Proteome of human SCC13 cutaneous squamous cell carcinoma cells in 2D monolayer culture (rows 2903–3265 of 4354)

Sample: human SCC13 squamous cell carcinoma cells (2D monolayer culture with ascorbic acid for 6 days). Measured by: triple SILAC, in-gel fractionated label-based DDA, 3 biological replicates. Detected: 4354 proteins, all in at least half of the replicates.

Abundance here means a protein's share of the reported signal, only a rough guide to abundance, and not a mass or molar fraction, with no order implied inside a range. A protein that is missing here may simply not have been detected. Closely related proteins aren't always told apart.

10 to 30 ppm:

| symbol | protein id |
| --- | --- |
| AAAS | Q9NRG9 |
| AARS2 | Q5JTZ9 |
| ABCC1 | P33527 |
| ABCD3 | P28288 |
| ABL1 | P00519 |
| ACAA2 | P42765 |
| ACIN1 | Q9UKV3 |
| ACTR1B | P42025 |
| ADAM10 | O14672 |
| ALDH1L2 | Q3SY69 |
| ALDH4A1 | P30038 |
| ALG9 | Q9H6U8 |
| ANK3 | Q12955 |
| AP3B1 | O00203 |
| AP4E1 | Q9UPM8 |
| APIP | Q96GX9 |
| ARMC10 | Q8N2F6 |
| ARNT | P27540 |
| ASAP2 | O43150 |
| ATE1 | O95260 |
| ATG9A | Q7Z3C6 |
| BCL7C | Q8WUZ0 |
| BPTF | Q12830 |
| C1orf174 | Q8IYL3 |
| CACUL1 | Q86Y37 |
| CCDC51 | Q96ER9 |
| CCDC59 | Q9P031 |
| CCDC71L | Q8N9Z2 |
| CDC23 | Q9UJX2 |
| CDC34 | P49427 |
| CDCP1 | Q9H5V8 |
| CDK6 | Q00534 |
| CENPB | P07199 |
| CEP43 | O95684 |
| CFAP298 | P57076 |
| CHMP6 | Q96FZ7 |
| CHMP7 | Q8WUX9 |
| CIC | Q96RK0 |
| CKAP2 | Q8WWK9 |
| CMBL | Q96DG6 |
| CNOT10 | Q9H9A5 |
| CNPY3 | Q9BT09 |
| COL5A1 | P20908 |
| CPT2 | P23786 |
| CSTF2 | P33240 |
| CTNNBL1 | Q8WYA6 |
| DBT | P11182 |
| DCN | P07585 |
| DDX51 | Q8N8A6 |
| DDX52 | Q9Y2R4 |
| DHPS | P49366 |
| DHRS7B | Q6IAN0 |
| DIAPH2 | O60879 |
| DLG5 | Q8TDM6 |
| DLGAP5 | Q15398 |
| DNAAF10 | Q96MX6 |
| DNAJC21 | Q5F1R6 |
| DOCK1 | Q14185 |
| DOHH | Q9BU89 |
| EGLN1 | Q9GZT9 |
| EIF4E2 | O60573 |
| EIF4ENIF1 | Q9NRA8 |
| ELOA | Q14241 |
| ENOPH1 | Q9UHY7 |
| EPG5 | Q9HCE0 |
| EPHA1 | P21709 |
| EPHB4 | P54760 |
| ERBB2 | P04626 |
| ERGIC1 | Q969X5 |
| ERLEC1 | Q96DZ1 |
| ESRP2 | Q9H6T0 |
| F3 | P13726 |
| FYTTD1 | Q96QD9 |
| GAA | P10253 |
| GALK2 | Q01415 |
| GALNT7 | Q86SF2 |
| GAR1 | Q9NY12 |
| GFM2 | Q969S9 |
| GGA1 | Q9UJY5 |
| GLUL | P15104 |
| GLYR1 | Q49A26 |
| GNB4 | Q9HAV0 |
| GNL3L | Q9NVN8 |
| GOSR1 | O95249 |
| GSTCD | Q8NEC7 |
| GSTM3 | P21266 |
| GTF3C3 | Q9Y5Q9 |
| GYG1 | P46976 |
| HACD2 | Q6Y1H2 |
| HAPSTR1 | Q14CZ0 |
| HDAC6 | Q9UBN7 |
| HDAC7 | Q8WUI4 |
| HLA-B | P01889 |
| HMBS | P08397 |
| HPS6 | Q86YV9 |
| HSD17B7 | P56937 |
| HTRA2 | O43464 |
| IKBKG | Q9Y6K9 |
| IMP4 | Q96G21 |
| INPPL1 | O15357 |
| IPO8 | O15397 |
| IVNS1ABP | Q9Y6Y0 |
| KDM2A | Q9Y2K7 |
| KIF13B | Q9NQT8 |
| KIN | O60870 |
| KNTC1 | P50748 |
| LNPK | Q9C0E8 |
| LTBP1 | Q14766 |
| LYN | P07948 |
| LYPLAL1 | Q5VWZ2 |
| M6PR | P20645 |
| MAP3K20 | Q9NYL2 |
| MAPK9/MAPK8/MAPK10 | P45984 |
| MARCHF5 | Q9NX47 |
| MAST2 | Q6P0Q8 |
| MBLAC2 | Q68D91 |
| MCAM | P43121 |
| MEAK7 | Q6P9B6 |
| MECP2 | P51608 |
| MED12 | Q93074 |
| MED17 | Q9NVC6 |
| MELK | Q14680 |
| METTL1 | Q9UBP6 |
| METTL13 | Q8N6R0 |
| METTL16 | Q86W50 |
| MFGE8 | Q08431 |
| MICAL3 | Q7RTP6 |
| MID1 | O15344 |
| MME | P08473 |
| MRPS34 | P82930 |
| MRPS35 | P82673 |
| MSH3 | P20585 |
| MTX2 | O75431 |
| MYD88 | Q99836 |
| MYH10 | P35580 |
| NBN | O60934 |
| NBR1 | Q14596 |
| NCEH1 | Q6PIU2 |
| NELFCD | Q8IXH7 |
| NID2 | Q14112 |
| NIF3L1 | Q9GZT8 |
| NIPBL | Q6KC79 |
| NOL3 | O60936 |
| NOTCH2 | Q04721 |
| NUBP2 | Q9Y5Y2 |
| NUDT4/NUDT11/NUDT10 | Q9NZJ9 |
| NUDT9 | Q9BW91 |
| OCRL | Q01968 |
| OPLAH | O14841 |
| OSBPL11 | Q9BXB4 |
| PBXIP1 | Q96AQ6 |
| PCCA | P05165 |
| PCID2 | Q5JVF3 |
| PDE5A | O76074 |
| PDP1 | Q9P0J1 |
| PEX14 | O75381 |
| PHKB | Q93100 |
| PISD | Q9UG56 |
| PITHD1 | Q9GZP4 |
| PLA2G4A | P47712 |
| PLEKHA1 | Q9HB21 |
| PLEKHA2 | Q9HB19 |
| PLSCR1 | O15162 |
| PMS2 | P54278 |
| PNPO | Q9NVS9 |
| POFUT1 | Q9H488 |
| POLA2 | Q14181 |
| POLE | Q07864 |
| POLR3B | Q9NW08 |
| POLRMT | O00411 |
| PPOX | P50336 |
| PPP2CB | P62714 |
| PRCP | P42785 |
| PREB | Q9HCU5 |
| PRKAG1 | P54619 |
| PSMA2 | P25787 |
| PSME3IP1 | Q9GZU8 |
| PTGR3 | Q8N4Q0 |
| PYGM | P11217 |
| QNG1 | Q5T6V5 |
| RAB10 | P61026 |
| RAB12 | Q6IQ22 |
| RAB3A | P20336 |
| RAB5A | P20339 |
| RABEPK | Q7Z6M1 |
| RCC1L | Q96I51 |
| RCL1 | Q9Y2P8 |
| RCN3 | Q96D15 |
| RFX1 | P22670 |
| RHOG | P84095 |
| RIPOR1 | Q6ZS17 |
| RNMT | O43148 |
| RPL23 | P62829 |
| RPL7L1 | Q6DKI1 |
| RRP7A | Q9Y3A4 |
| RRP8 | O43159 |
| RTN3 | O95197 |
| SARM1 | Q6SZW1 |
| SBF1 | O95248 |
| SDF4 | Q9BRK5 |
| SEPTIN6 | Q14141 |
| SETDB1 | Q15047 |
| SHOC2 | Q9UQ13 |
| SHROOM3 | Q8TF72 |
| SIN3B | O75182 |
| SIPA1L3 | O60292 |
| SIRPA | P78324 |
| SLC35E1 | Q96K37 |
| SLC39A14 | Q15043 |
| SLC7A1 | P30825 |
| SLC9A1 | P19634 |
| SLIT2 | O94813 |
| SLMAP | Q14BN4 |
| SMAD3 | P84022 |
| SMARCAL1 | Q9NZC9 |
| SMC5 | Q8IY18 |
| SMG1 | Q96Q15 |
| SMG7 | Q92540 |
| SMG8 | Q8ND04 |
| SNAP23 | O00161 |
| SPAG1 | Q07617 |
| SPIN1 | Q9Y657 |
| SSU72 | Q9NP77 |
| STAT6 | P42226 |
| STEEP1 | Q9H5V9 |
| STRIP1 | Q5VSL9 |
| STRN4 | Q9NRL3 |
| STX12 | Q86Y82 |
| SUB1 | P53999 |
| SYNGR2 | O43760 |
| TAF7 | Q15545 |
| TAF9 | Q16594 |
| TAOK3 | Q9H2K8 |
| TBC1D15 | Q8TC07 |
| TBC1D23 | Q9NUY8 |
| TCEAL3/TCEAL6/TCEAL5 | Q969E4 |
| TERF2IP | Q9NYB0 |
| TEX10 | Q9NXF1 |
| TFIP11 | Q9UBB9 |
| TFPI2 | P48307 |
| TGFB1I1 | O43294 |
| THRAP3 | Q9Y2W1 |
| THUMPD3 | Q9BV44 |
| THYN1 | Q9P016 |
| TJAP1 | Q5JTD0 |
| TLE3 | Q04726 |
| TMED7 | Q9Y3B3 |
| TRAPPC11 | Q7Z392 |
| TSC22D2 | O75157 |
| TSSC4 | Q9Y5U2 |
| TST | Q16762 |
| TUBGCP3 | Q96CW5 |
| UBE2N/UBE2NL | P61088 |
| UBFD1 | O14562 |
| UCK2 | Q9BZX2 |
| URB1 | O60287 |
| USP34 | Q70CQ2 |
| UTP11 | Q9Y3A2 |
| UTP23 | Q9BRU9 |
| VARS2 | Q5ST30 |
| VPS16 | Q9H269 |
| VPS18 | Q9P253 |
| VPS33A | Q96AX1 |
| VPS35L | Q7Z3J2 |
| VPS36 | Q86VN1 |
| VPS37A | Q8NEZ2 |
| WASHC3 | Q9Y3C0 |
| WDR47 | O94967 |
| WDR48 | Q8TAF3 |
| WDR74 | Q6RFH5 |
| WDR75 | Q8IWA0 |
| WLS | Q5T9L3 |
| XPNPEP3 | Q9NQH7 |
| YJU2 | Q9BW85 |
| ZC3H13 | Q5T200 |
| ZGPAT | Q8N5A5 |
| ZNF281 | Q9Y2X9 |
| ZNF384 | Q8TF68 |
| ZNF787 | Q6DD87 |
| ZZEF1 | O43149 |

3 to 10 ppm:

| gene | accession |
| --- | --- |
| AAR2 | Q9Y312 |
| ABR | Q12979 |
| ABT1 | Q9ULW3 |
| ACOX1 | Q15067 |
| ANKRD50 | Q9ULJ7 |
| ATL2 | Q8NHH9 |
| ATRN | O75882 |
| BORCS6 | Q96GS4 |
| CASK | O14936 |
| CCNT1 | O60563 |
| CD276 | Q5ZPR3 |
| CERS2 | Q96G23 |
| CNOT6/CNOT6L | Q9ULM6 |
| COBLL1 | Q53SF7 |
| COIL | P38432 |
| COL18A1 | P39060 |
| COQ9 | O75208 |
| CREB1/ATF1 | P16220 |
| CRIP2 | P52943 |
| DBR1 | Q9UK59 |
| DENND10/DENND10P1 | Q8TCE6 |
| EML3 | Q32P44 |
| ERCC3 | P19447 |
| FAM120B | Q96EK7 |
| FASTKD5 | Q7L8L6 |
| GSTK1 | Q9Y2Q3 |
| HEBP1 | Q9NRV9 |
| JUNB | P17275 |
| KIF20A | O95235 |
| KIRREL1 | Q96J84 |
| LACTB | P83111 |
| LZTFL1 | Q9NQ48 |
| MAGT1 | Q9H0U3 |
| MPHOSPH10 | O00566 |
| MPHOSPH8 | Q99549 |
| MRPS2 | Q9Y399 |
| NDUFB9 | Q9Y6M9 |
| NDUFS8 | O00217 |
| NEDD4L | Q96PU5 |
| NHERF2 | Q15599 |
| NME7 | Q9Y5B8 |
| NOL7 | Q9UMY1 |
| NOP14 | P78316 |
| OXSM | Q9NWU1 |
| PDCD2 | Q16342 |
| PDPR | Q8NCN5 |
| PIGS | Q96S52 |
| PKD2 | Q13563 |
| PLEK2 | Q9NYT0 |
| R3HDM1 | Q15032 |
| RAB5B | P61020 |
| RBFOX2/RBFOX1 | O43251 |
| RBM25 | P49756 |
| RNF126 | Q9BV68 |
| RPAP1 | Q9BWH6 |
| RPL32 | P62910 |
| RPS13 | P62277 |
| RPS26/RPS26P11 | P62854 |
| RRP15 | Q9Y3B9 |
| RTCA | O00442 |
| SEC14L2 | O76054 |
| SGSH | P51688 |
| SHPK | Q9UHJ6 |
| SHTN1 | A0MZ66 |
| SLC33A1 | O00400 |
| SNF8 | Q96H20 |
| SORBS3 | O60504 |
| STK11IP | Q8N1F8 |
| STXBP5 | Q5T5C0 |
| SYNRG | Q9UMZ2 |
| TELO2 | Q9Y4R8 |
| THG1L | Q9NWX6 |
| TIMP1 | P01033 |
| TNRC6A | Q8NDV7 |
| TRUB1 | Q8WWH5 |
| TTC5 | Q8N0Z6 |
| TXNRD2 | Q9NNW7 |
| TYW5 | A2RUC4 |
| URI1 | O94763 |
| VPS13B | Q7Z7G8 |
| VPS52 | Q8N1B4 |
| WIPI2 | Q9Y4P8 |
| YARS2 | Q9Y2Z4 |